== Pseudomonas aeruginosa phr (Deoxyribodipyrimidine photolyase) ==

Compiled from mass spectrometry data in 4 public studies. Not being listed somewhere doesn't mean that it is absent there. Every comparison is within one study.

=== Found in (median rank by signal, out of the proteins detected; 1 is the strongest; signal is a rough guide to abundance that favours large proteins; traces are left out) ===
- cultured cells (Pseudomonas aeruginosa with Pseudomonas phage WCHPA-P1): rank 2300 of 3400 (1 study)
- cultured cells: rank 2600 of 4100 (3 studies, 1900 to 2600)

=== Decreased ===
- nutrient-replete growth vs 48 h nitrogen starvation — Pseudomonas aeruginosa UCBPP-PA14 cells in MOPS minimal medium — 1.9× (n=4)